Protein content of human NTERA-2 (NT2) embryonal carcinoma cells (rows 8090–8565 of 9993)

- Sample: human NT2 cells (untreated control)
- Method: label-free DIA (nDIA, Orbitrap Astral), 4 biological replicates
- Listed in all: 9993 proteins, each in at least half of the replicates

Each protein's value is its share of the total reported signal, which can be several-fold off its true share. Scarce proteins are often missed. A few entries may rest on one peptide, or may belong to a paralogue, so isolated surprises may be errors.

| rank | symbol | share (ppm) | detected in |
| --- | --- | --- | --- |
| 8090 | PRAMEF17 | 4.3 | 4/4 |
| 8091 | RLIM | 4.3 | 4/4 |
| 8092 | TSC22D2 | 4.3 | 4/4 |
| 8093 | TGFBI | 4.3 | 4/4 |
| 8094 | RNF4 | 4.3 | 4/4 |
| 8095 | MSX2 | 4.3 | 4/4 |
| 8096 | NPTXR | 4.3 | 4/4 |
| 8097 | DALRD3 | 4.3 | 4/4 |
| 8098 | SIRPB1 | 4.3 | 4/4 |
| 8099 | B4GALT4 | 4.3 | 4/4 |
| 8100 | BRMS1L | 4.3 | 4/4 |
| 8101 | ALAS1 | 4.3 | 4/4 |
| 8102 | MTIF3 | 4.3 | 4/4 |
| 8103 | VAV3 | 4.3 | 4/4 |
| 8104 | PDLIM3 | 4.3 | 4/4 |
| 8105 | ADCK1 | 4.3 | 4/4 |
| 8106 | CHST2 | 4.3 | 4/4 |
| 8107 | CHL1 | 4.3 | 3/4 |
| 8108 | CDK14 | 4.3 | 4/4 |
| 8109 | SENP6 | 4.3 | 4/4 |
| 8110 | WHR1 | 4.3 | 4/4 |
| 8111 | ZSCAN18 | 4.3 | 4/4 |
| 8112 | EDEM2 | 4.3 | 4/4 |
| 8113 | DIPK1A | 4.3 | 4/4 |
| 8114 | GOLGA1 | 4.3 | 4/4 |
| 8115 | ZNF114 | 4.3 | 4/4 |
| 8116 | SLC2A2 | 4.3 | 3/4 |
| 8117 | ZUP1 | 4.3 | 4/4 |
| 8118 | ZNF627 | 4.3 | 4/4 |
| 8119 | FES | 4.3 | 4/4 |
| 8120 | PCDHB3 | 4.3 | 4/4 |
| 8121 | SBF2 | 4.3 | 4/4 |
| 8122 | KDM6B | 4.3 | 4/4 |
| 8123 | IRX2 | 4.3 | 4/4 |
| 8124 | PELI2 | 4.3 | 4/4 |
| 8125 | PDE7A | 4.2 | 4/4 |
| 8126 | LGR4 | 4.2 | 4/4 |
| 8127 | GLMP | 4.2 | 4/4 |
| 8128 | HYI | 4.2 | 4/4 |
| 8129 | N4BP2 | 4.2 | 4/4 |
| 8130 | UBE3D | 4.2 | 4/4 |
| 8131 | KHDRBS2 | 4.2 | 4/4 |
| 8132 | B3GNT9 | 4.2 | 4/4 |
| 8133 | HAAO | 4.2 | 4/4 |
| 8134 | ZNF581 | 4.2 | 4/4 |
| 8135 | RUNX3 | 4.2 | 4/4 |
| 8136 | ZNF561 | 4.2 | 4/4 |
| 8137 | TLE4 | 4.2 | 4/4 |
| 8138 | KRT5 | 4.2 | 4/4 |
| 8139 | TICRR | 4.2 | 4/4 |
| 8140 | CABLES2 | 4.2 | 4/4 |
| 8141 | CPXM1 | 4.2 | 4/4 |
| 8142 | B3GALT5 | 4.2 | 4/4 |
| 8143 | TRAPPC6A | 4.2 | 4/4 |
| 8144 | MDM4 | 4.2 | 4/4 |
| 8145 | ICOSLG | 4.2 | 4/4 |
| 8146 | DTNBP1 | 4.2 | 4/4 |
| 8147 | WDFY2 | 4.2 | 4/4 |
| 8148 | SMURF2 | 4.2 | 4/4 |
| 8149 | MRPL52 | 4.2 | 4/4 |
| 8150 | RTEL1 | 4.2 | 4/4 |
| 8151 | SLC25A14 | 4.2 | 4/4 |
| 8152 | AMOT | 4.2 | 4/4 |
| 8153 | KCTD2 | 4.2 | 4/4 |
| 8154 | LMTK2 | 4.2 | 4/4 |
| 8155 | EFR3B | 4.2 | 4/4 |
| 8156 | ANKRD49 | 4.2 | 4/4 |
| 8157 | SETD6 | 4.2 | 4/4 |
| 8158 | LATS2 | 4.2 | 4/4 |
| 8159 | ZNF878 | 4.2 | 4/4 |
| 8160 | PCBP4 | 4.2 | 4/4 |
| 8161 | R3HCC1L | 4.2 | 4/4 |
| 8162 | GXYLT2 | 4.2 | 4/4 |
| 8163 | PCDH7 | 4.2 | 4/4 |
| 8164 | JMJD7 | 4.2 | 4/4 |
| 8165 | RHBDD3 | 4.2 | 4/4 |
| 8166 | TMOD1 | 4.2 | 4/4 |
| 8167 | HMBOX1 | 4.2 | 4/4 |
| 8168 | FBXL15 | 4.1 | 4/4 |
| 8169 | DNAJC6 | 4.1 | 4/4 |
| 8170 | RPS6KA6 | 4.1 | 4/4 |
| 8171 | HYCC2 | 4.1 | 4/4 |
| 8172 | CKS1B | 4.1 | 4/4 |
| 8173 | SLC25A43 | 4.1 | 3/4 |
| 8174 | METTL25 | 4.1 | 4/4 |
| 8175 | PLLP | 4.1 | 4/4 |
| 8176 | POMT1 | 4.1 | 4/4 |
| 8177 | SNX21 | 4.1 | 4/4 |
| 8178 | TMEM88 | 4.1 | 4/4 |
| 8179 | ADAM15 | 4.1 | 4/4 |
| 8180 | EIF4E3 | 4.1 | 4/4 |
| 8181 | UBN1 | 4.1 | 4/4 |
| 8182 | ZNF445 | 4.1 | 4/4 |
| 8183 | PCBP3 | 4.1 | 4/4 |
| 8184 | HIPK2 | 4.1 | 4/4 |
| 8185 | ACVR1 | 4.1 | 4/4 |
| 8186 | CCDC138 | 4.1 | 4/4 |
| 8187 | PEX26 | 4.1 | 4/4 |
| 8188 | ZBED5 | 4.1 | 4/4 |
| 8189 | ANKRD13A | 4.1 | 4/4 |
| 8190 | MAST3 | 4.1 | 4/4 |
| 8191 | ALKBH6 | 4.1 | 4/4 |
| 8192 | TIAM1 | 4.1 | 4/4 |
| 8193 | TSPAN6 | 4.1 | 4/4 |
| 8194 | PYROXD1 | 4.1 | 4/4 |
| 8195 | NPL | 4.1 | 4/4 |
| 8196 | NKAIN1 | 4.1 | 4/4 |
| 8197 | STON2 | 4.1 | 4/4 |
| 8198 | GAS2L1 | 4.1 | 4/4 |
| 8199 | ZFP64 | 4.1 | 4/4 |
| 8200 | CPLX1 | 4.1 | 4/4 |
| 8201 | FLT1 | 4.1 | 4/4 |
| 8202 | CHD9 | 4.1 | 4/4 |
| 8203 | LRIG2 | 4.1 | 4/4 |
| 8204 | BTD | 4.1 | 4/4 |
| 8205 | MCF2L | 4.1 | 4/4 |
| 8206 | MUL1 | 4.1 | 4/4 |
| 8207 | NINJ1 | 4.1 | 4/4 |
| 8208 | DCLRE1A | 4.1 | 4/4 |
| 8209 | FABP7 | 4.1 | 4/4 |
| 8210 | AASDH | 4.1 | 4/4 |
| 8211 | PPDPF | 4 | 4/4 |
| 8212 | DEPDC1 | 4 | 4/4 |
| 8213 | FAM193B | 4 | 4/4 |
| 8214 | ALKBH1 | 4 | 4/4 |
| 8215 | SP8 | 4 | 4/4 |
| 8216 | HSF2 | 4 | 4/4 |
| 8217 | CYP7B1 | 4 | 4/4 |
| 8218 | KIF3C | 4 | 4/4 |
| 8219 | NLRP13 | 4 | 3/4 |
| 8220 | DSE | 4 | 4/4 |
| 8221 | HEPH | 4 | 4/4 |
| 8222 | NKX2-4 | 4 | 4/4 |
| 8223 | CNTFR | 4 | 4/4 |
| 8224 | FBN3 | 4 | 4/4 |
| 8225 | LDHD | 4 | 4/4 |
| 8226 | MOB3A | 4 | 4/4 |
| 8227 | GRAMD1B | 4 | 4/4 |
| 8228 | GLI3 | 4 | 4/4 |
| 8229 | FBLN1 | 4 | 4/4 |
| 8230 | RASSF3 | 4 | 4/4 |
| 8231 | MIB2 | 4 | 4/4 |
| 8232 | CBFA2T2 | 4 | 4/4 |
| 8233 | CBLN1 | 4 | 4/4 |
| 8234 | ALDH1L1 | 4 | 4/4 |
| 8235 | TYRO3 | 4 | 4/4 |
| 8236 | ENGASE | 4 | 4/4 |
| 8237 | TM2D3 | 4 | 4/4 |
| 8238 | RELL1 | 4 | 4/4 |
| 8239 | EPS8L3 | 4 | 2/4 |
| 8240 | FAM171A1 | 4 | 4/4 |
| 8241 | AIRIM | 4 | 4/4 |
| 8242 | EURL | 4 | 4/4 |
| 8243 | NEK2 | 4 | 4/4 |
| 8244 | SENP5 | 4 | 4/4 |
| 8245 | CALB2 | 4 | 4/4 |
| 8246 | RTN4R | 4 | 4/4 |
| 8247 | GALNT13 | 4 | 4/4 |
| 8248 | MFSD9 | 4 | 4/4 |
| 8249 | DPPA2 | 4 | 4/4 |
| 8250 | ZKSCAN4 | 4 | 4/4 |
| 8251 | TAF13 | 4 | 4/4 |
| 8252 | TAP1 | 4 | 4/4 |
| 8253 | TANK | 4 | 4/4 |
| 8254 | CABLES1 | 4 | 4/4 |
| 8255 | MEX3C | 4 | 4/4 |
| 8256 | NFATC4 | 4 | 4/4 |
| 8257 | N4BP3 | 4 | 4/4 |
| 8258 | ASTE1 | 3.9 | 4/4 |
| 8259 | C3orf33 | 3.9 | 4/4 |
| 8260 | FAM110A | 3.9 | 4/4 |
| 8261 | FBXO5 | 3.9 | 4/4 |
| 8262 | SPRED1 | 3.9 | 4/4 |
| 8263 | PDE1A | 3.9 | 3/4 |
| 8264 | BCLAF3 | 3.9 | 4/4 |
| 8265 | SPOCK1 | 3.9 | 4/4 |
| 8266 | XPA | 3.9 | 4/4 |
| 8267 | CA13 | 3.9 | 4/4 |
| 8268 | HYAL2 | 3.9 | 4/4 |
| 8269 | TEPSIN | 3.9 | 4/4 |
| 8270 | PRKCQ | 3.9 | 4/4 |
| 8271 | AMACR | 3.9 | 4/4 |
| 8272 | SLC19A2 | 3.9 | 4/4 |
| 8273 | TRAIP | 3.9 | 4/4 |
| 8274 | ETNK2 | 3.9 | 4/4 |
| 8275 | HROB | 3.9 | 4/4 |
| 8276 | MTRF1 | 3.9 | 4/4 |
| 8277 | GLT8D2 | 3.9 | 4/4 |
| 8278 | PKNOX1 | 3.9 | 4/4 |
| 8279 | FBLN2 | 3.9 | 4/4 |
| 8280 | ZC3H3 | 3.9 | 4/4 |
| 8281 | SNURF | 3.9 | 4/4 |
| 8282 | ABCD4 | 3.9 | 4/4 |
| 8283 | NANOGP8 | 3.9 | 4/4 |
| 8284 | PTCD2 | 3.9 | 4/4 |
| 8285 | SCARA3 | 3.9 | 4/4 |
| 8286 | PRELID1 | 3.9 | 4/4 |
| 8287 | TTC33 | 3.9 | 4/4 |
| 8288 | CEP95 | 3.9 | 4/4 |
| 8289 | HS3ST3B1 | 3.9 | 2/4 |
| 8290 | PDE2A | 3.9 | 4/4 |
| 8291 | ADCY3 | 3.9 | 4/4 |
| 8292 | SDHAF2 | 3.9 | 4/4 |
| 8293 | USP51 | 3.9 | 4/4 |
| 8294 | NMRK1 | 3.8 | 4/4 |
| 8295 | TBCCD1 | 3.8 | 4/4 |
| 8296 | DIXDC1 | 3.8 | 4/4 |
| 8297 | ABHD13 | 3.8 | 4/4 |
| 8298 | CROT | 3.8 | 4/4 |
| 8299 | ZNF740 | 3.8 | 4/4 |
| 8300 | RSPRY1 | 3.8 | 4/4 |
| 8301 | APPBP2 | 3.8 | 4/4 |
| 8302 | KCNK5 | 3.8 | 4/4 |
| 8303 | LIN37 | 3.8 | 4/4 |
| 8304 | TMEM248 | 3.8 | 4/4 |
| 8305 | SYT7 | 3.8 | 4/4 |
| 8306 | TENT5B | 3.8 | 4/4 |
| 8307 | KAZN | 3.8 | 4/4 |
| 8308 | EMC9 | 3.8 | 4/4 |
| 8309 | TMEM50B | 3.8 | 4/4 |
| 8310 | PRR5 | 3.8 | 4/4 |
| 8311 | SRSF8 | 3.8 | 4/4 |
| 8312 | SLC41A3 | 3.8 | 4/4 |
| 8313 | PGBD2 | 3.8 | 4/4 |
| 8314 | ATP7B | 3.8 | 4/4 |
| 8315 | RHOBTB3 | 3.8 | 4/4 |
| 8316 | ARL13B | 3.8 | 4/4 |
| 8317 | TMEM18 | 3.8 | 4/4 |
| 8318 | SPIN3 | 3.8 | 4/4 |
| 8319 | CRACR2A | 3.8 | 4/4 |
| 8320 | RIMS4 | 3.8 | 4/4 |
| 8321 | SNAPC2 | 3.8 | 4/4 |
| 8322 | MAFB | 3.8 | 4/4 |
| 8323 | F13A1 | 3.8 | 4/4 |
| 8324 | CEP128 | 3.8 | 4/4 |
| 8325 | ROR2 | 3.8 | 4/4 |
| 8326 | POLL | 3.8 | 4/4 |
| 8327 | FUT11 | 3.7 | 4/4 |
| 8328 | TMEM161A | 3.7 | 4/4 |
| 8329 | ATG14 | 3.7 | 4/4 |
| 8330 | NUAK2 | 3.7 | 4/4 |
| 8331 | SNX25 | 3.7 | 4/4 |
| 8332 | GDPD2 | 3.7 | 4/4 |
| 8333 | SESN1 | 3.7 | 4/4 |
| 8334 | FAM204A | 3.7 | 4/4 |
| 8335 | STN1 | 3.7 | 4/4 |
| 8336 | FBXW2 | 3.7 | 4/4 |
| 8337 | SMIM11 | 3.7 | 4/4 |
| 8338 | DNAJC18 | 3.7 | 4/4 |
| 8339 | EPHB1 | 3.7 | 4/4 |
| 8340 | ZXDC | 3.7 | 4/4 |
| 8341 | PTGS2 | 3.7 | 4/4 |
| 8342 | ADGRL1 | 3.7 | 4/4 |
| 8343 | RAD51B | 3.7 | 4/4 |
| 8344 | DHX32 | 3.7 | 4/4 |
| 8345 | TESK2 | 3.7 | 4/4 |
| 8346 | COL14A1 | 3.7 | 4/4 |
| 8347 | SLC12A6 | 3.7 | 4/4 |
| 8348 | KLHL20 | 3.7 | 4/4 |
| 8349 | AEN | 3.7 | 4/4 |
| 8350 | FANCE | 3.7 | 4/4 |
| 8351 | STARD3 | 3.7 | 4/4 |
| 8352 | KRT23 | 3.7 | 4/4 |
| 8353 | APBA1 | 3.7 | 4/4 |
| 8354 | PKNOX2 | 3.7 | 4/4 |
| 8355 | PGAP6 | 3.7 | 4/4 |
| 8356 | POLR1H | 3.7 | 4/4 |
| 8357 | NYNRIN | 3.7 | 4/4 |
| 8358 | RGS12 | 3.7 | 4/4 |
| 8359 | PIK3CD | 3.7 | 4/4 |
| 8360 | TMCC1 | 3.7 | 4/4 |
| 8361 | PHLPP2 | 3.7 | 4/4 |
| 8362 | ZNF667 | 3.7 | 4/4 |
| 8363 | ZNF526 | 3.7 | 4/4 |
| 8364 | CCNF | 3.7 | 4/4 |
| 8365 | KLHL18 | 3.7 | 4/4 |
| 8366 | NDFIP1 | 3.7 | 4/4 |
| 8367 | NAIF1 | 3.7 | 4/4 |
| 8368 | SNX13 | 3.7 | 4/4 |
| 8369 | ZNG1C/ZNG1E | 3.7 | 4/4 |
| 8370 | FOXN3 | 3.6 | 4/4 |
| 8371 | BAZ2B | 3.6 | 4/4 |
| 8372 | SAMD4A | 3.6 | 4/4 |
| 8373 | ZNF625 | 3.6 | 4/4 |
| 8374 | STX2 | 3.6 | 4/4 |
| 8375 | ZIM2 | 3.6 | 4/4 |
| 8376 | ISG20 | 3.6 | 4/4 |
| 8377 | LYSMD3 | 3.6 | 4/4 |
| 8378 | ZNF335 | 3.6 | 4/4 |
| 8379 | PRODH | 3.6 | 4/4 |
| 8380 | FGGY | 3.6 | 4/4 |
| 8381 | RGS19 | 3.6 | 4/4 |
| 8382 | IGDCC3 | 3.6 | 4/4 |
| 8383 | PDPK1 | 3.6 | 4/4 |
| 8384 | HOMER2 | 3.6 | 4/4 |
| 8385 | AMIGO3 | 3.6 | 4/4 |
| 8386 | SLC7A11 | 3.6 | 4/4 |
| 8387 | MGARP | 3.6 | 4/4 |
| 8388 | GIPC2 | 3.6 | 4/4 |
| 8389 | SRGAP3 | 3.6 | 4/4 |
| 8390 | ZBTB1 | 3.6 | 4/4 |
| 8391 | SLFN13 | 3.6 | 4/4 |
| 8392 | DENND2B | 3.6 | 4/4 |
| 8393 | WDR83 | 3.6 | 4/4 |
| 8394 | MAN2A2 | 3.6 | 4/4 |
| 8395 | PAQR9 | 3.6 | 4/4 |
| 8396 | CLDN3 | 3.6 | 4/4 |
| 8397 | CEP120 | 3.6 | 4/4 |
| 8398 | ATXN7 | 3.6 | 4/4 |
| 8399 | RIMKLB | 3.6 | 4/4 |
| 8400 | PAQR7 | 3.6 | 4/4 |
| 8401 | ZNF398 | 3.6 | 4/4 |
| 8402 | PTPRM | 3.6 | 4/4 |
| 8403 | TTC7A | 3.6 | 4/4 |
| 8404 | FHIP1A | 3.6 | 4/4 |
| 8405 | ANKRD39 | 3.6 | 4/4 |
| 8406 | SEMA6D | 3.6 | 4/4 |
| 8407 | DGCR6L | 3.6 | 4/4 |
| 8408 | ARV1 | 3.6 | 4/4 |
| 8409 | STARD10 | 3.6 | 4/4 |
| 8410 | FOXJ2 | 3.6 | 4/4 |
| 8411 | CDT1 | 3.6 | 4/4 |
| 8412 | ST3GAL2 | 3.6 | 4/4 |
| 8413 | LAPTM4B | 3.6 | 4/4 |
| 8414 | SUMO3 | 3.6 | 4/4 |
| 8415 | RARRES2 | 3.6 | 4/4 |
| 8416 | NCOA1 | 3.6 | 4/4 |
| 8417 | ADGRV1 | 3.6 | 4/4 |
| 8418 | AKR1C3 | 3.6 | 4/4 |
| 8419 | PDE9A | 3.6 | 4/4 |
| 8420 | BBS2 | 3.6 | 4/4 |
| 8421 | GANC | 3.6 | 4/4 |
| 8422 | B3GALNT2 | 3.6 | 4/4 |
| 8423 | JUN | 3.6 | 4/4 |
| 8424 | FERMT3 | 3.6 | 4/4 |
| 8425 | ADAT1 | 3.6 | 4/4 |
| 8426 | ATF3 | 3.6 | 4/4 |
| 8427 | PJA2 | 3.6 | 4/4 |
| 8428 | COL1A1 | 3.6 | 4/4 |
| 8429 | MINDY1 | 3.6 | 4/4 |
| 8430 | HAPLN3 | 3.6 | 4/4 |
| 8431 | LINS1 | 3.6 | 4/4 |
| 8432 | C2orf72 | 3.6 | 4/4 |
| 8433 | GNPTAB | 3.5 | 4/4 |
| 8434 | FASTK | 3.5 | 4/4 |
| 8435 | CYLD | 3.5 | 4/4 |
| 8436 | TNK2 | 3.5 | 4/4 |
| 8437 | ZNF654 | 3.5 | 4/4 |
| 8438 | ZNF697 | 3.5 | 4/4 |
| 8439 | KIF5A | 3.5 | 4/4 |
| 8440 | PTOV1 | 3.5 | 4/4 |
| 8441 | PGPEP1 | 3.5 | 4/4 |
| 8442 | SLC38A10 | 3.5 | 4/4 |
| 8443 | ZNF189 | 3.5 | 4/4 |
| 8444 | ZNF3 | 3.5 | 4/4 |
| 8445 | PDP2 | 3.5 | 4/4 |
| 8446 | FEM1C | 3.5 | 4/4 |
| 8447 | MIF4GD | 3.5 | 4/4 |
| 8448 | DSC3 | 3.5 | 4/4 |
| 8449 | YAF2 | 3.5 | 4/4 |
| 8450 | PHF12 | 3.5 | 4/4 |
| 8451 | SLC47A1 | 3.5 | 4/4 |
| 8452 | GAL3ST3 | 3.5 | 4/4 |
| 8453 | ACVR2B | 3.5 | 4/4 |
| 8454 | FGFRL1 | 3.5 | 4/4 |
| 8455 | RPP21 | 3.5 | 4/4 |
| 8456 | ACOT2 | 3.5 | 3/4 |
| 8457 | TRIM44 | 3.5 | 4/4 |
| 8458 | SNN | 3.5 | 4/4 |
| 8459 | ADAM19 | 3.5 | 4/4 |
| 8460 | CRELD1 | 3.5 | 4/4 |
| 8461 | MELTF | 3.5 | 4/4 |
| 8462 | ACTL8 | 3.5 | 4/4 |
| 8463 | ZIC3 | 3.5 | 4/4 |
| 8464 | FAT3 | 3.5 | 4/4 |
| 8465 | CRLS1 | 3.5 | 4/4 |
| 8466 | FHDC1 | 3.5 | 4/4 |
| 8467 | MARF1 | 3.5 | 4/4 |
| 8468 | AMOTL1 | 3.5 | 4/4 |
| 8469 | TMEM167B | 3.5 | 3/4 |
| 8470 | ZNF430 | 3.5 | 4/4 |
| 8471 | TCTN3 | 3.5 | 4/4 |
| 8472 | MSL1 | 3.4 | 4/4 |
| 8473 | LRRC8E | 3.4 | 4/4 |
| 8474 | KICS2 | 3.4 | 4/4 |
| 8475 | TBC1D8B | 3.4 | 4/4 |
| 8476 | CMPK2 | 3.4 | 3/4 |
| 8477 | PPP2R3C | 3.4 | 4/4 |
| 8478 | FLRT1 | 3.4 | 4/4 |
| 8479 | CDAN1 | 3.4 | 4/4 |
| 8480 | MYH8 | 3.4 | 4/4 |
| 8481 | FURIN | 3.4 | 4/4 |
| 8482 | ADAM22 | 3.4 | 4/4 |
| 8483 | MIDN | 3.4 | 4/4 |
| 8484 | SLC37A3 | 3.4 | 4/4 |
| 8485 | SLC35E2B | 3.4 | 4/4 |
| 8486 | SFMBT2 | 3.4 | 4/4 |
| 8487 | TSPAN4 | 3.4 | 4/4 |
| 8488 | SESN3 | 3.4 | 4/4 |
| 8489 | RBL1 | 3.4 | 4/4 |
| 8490 | NAT1 | 3.4 | 4/4 |
| 8491 | KLF4 | 3.4 | 4/4 |
| 8492 | ZNF823 | 3.4 | 3/4 |
| 8493 | ZNF107 | 3.4 | 4/4 |
| 8494 | GATA2 | 3.4 | 3/4 |
| 8495 | YBX2 | 3.4 | 4/4 |
| 8496 | PDE8A | 3.4 | 4/4 |
| 8497 | FAM117A | 3.4 | 4/4 |
| 8498 | KIAA0753 | 3.4 | 4/4 |
| 8499 | DESI2 | 3.4 | 4/4 |
| 8500 | EVI5 | 3.4 | 4/4 |
| 8501 | ZNHIT1 | 3.4 | 4/4 |
| 8502 | CYP27C1 | 3.4 | 4/4 |
| 8503 | ZNF696 | 3.4 | 4/4 |
| 8504 | TMEM59L | 3.4 | 4/4 |
| 8505 | PPM1E | 3.4 | 4/4 |
| 8506 | MAPDA | 3.4 | 4/4 |
| 8507 | MTMR3 | 3.4 | 4/4 |
| 8508 | ORMDL2 | 3.4 | 4/4 |
| 8509 | CCDC141 | 3.4 | 4/4 |
| 8510 | SH2B2 | 3.4 | 4/4 |
| 8511 | SGMS1 | 3.4 | 4/4 |
| 8512 | FGFR1 | 3.3 | 4/4 |
| 8513 | STOX2 | 3.3 | 4/4 |
| 8514 | CAMK4 | 3.3 | 4/4 |
| 8515 | UBXN8 | 3.3 | 4/4 |
| 8516 | ZBTB7B | 3.3 | 4/4 |
| 8517 | ZNF397 | 3.3 | 4/4 |
| 8518 | FAM185A | 3.3 | 4/4 |
| 8519 | PPM1J | 3.3 | 4/4 |
| 8520 | GALNT11 | 3.3 | 4/4 |
| 8521 | SLC18B1 | 3.3 | 4/4 |
| 8522 | CEBPA | 3.3 | 4/4 |
| 8523 | GPR108 | 3.3 | 4/4 |
| 8524 | ZNF90 | 3.3 | 4/4 |
| 8525 | JAM2 | 3.3 | 4/4 |
| 8526 | ACSL6 | 3.3 | 4/4 |
| 8527 | ZMYND11 | 3.3 | 4/4 |
| 8528 | CTC1 | 3.3 | 4/4 |
| 8529 | TIGD2 | 3.3 | 4/4 |
| 8530 | SENP7 | 3.3 | 4/4 |
| 8531 | HSPA12B | 3.3 | 4/4 |
| 8532 | ZC3H12A | 3.3 | 4/4 |
| 8533 | ERCC6L2 | 3.3 | 4/4 |
| 8534 | PTGR3 | 3.3 | 4/4 |
| 8535 | POSTN | 3.3 | 4/4 |
| 8536 | MCUB | 3.3 | 4/4 |
| 8537 | NAT9 | 3.3 | 4/4 |
| 8538 | DTNB | 3.3 | 4/4 |
| 8539 | ZNF639 | 3.3 | 4/4 |
| 8540 | PBLD | 3.3 | 4/4 |
| 8541 | ARMC7 | 3.3 | 4/4 |
| 8542 | PIGN | 3.3 | 4/4 |
| 8543 | GALNT17 | 3.3 | 4/4 |
| 8544 | CHCHD10 | 3.3 | 4/4 |
| 8545 | ARHGAP10 | 3.3 | 4/4 |
| 8546 | FUNDC1 | 3.3 | 4/4 |
| 8547 | PRMT2 | 3.3 | 4/4 |
| 8548 | PCSK6 | 3.3 | 4/4 |
| 8549 | MGAT4B | 3.3 | 4/4 |
| 8550 | CARD8 | 3.3 | 4/4 |
| 8551 | KLHDC3 | 3.3 | 4/4 |
| 8552 | TROAP | 3.3 | 4/4 |
| 8553 | APBA2 | 3.3 | 4/4 |
| 8554 | FMNL1 | 3.3 | 3/4 |
| 8555 | ASNSD1 | 3.3 | 4/4 |
| 8556 | FLRT3 | 3.2 | 4/4 |
| 8557 | INPP5E | 3.2 | 4/4 |
| 8558 | WIPI1 | 3.2 | 4/4 |
| 8559 | FUT4 | 3.2 | 4/4 |
| 8560 | MEIOC | 3.2 | 4/4 |
| 8561 | ARSA | 3.2 | 4/4 |
| 8562 | TUBE1 | 3.2 | 4/4 |
| 8563 | FNIP2 | 3.2 | 4/4 |
| 8564 | MGAT5B | 3.2 | 4/4 |
| 8565 | WNT5A | 3.2 | 4/4 |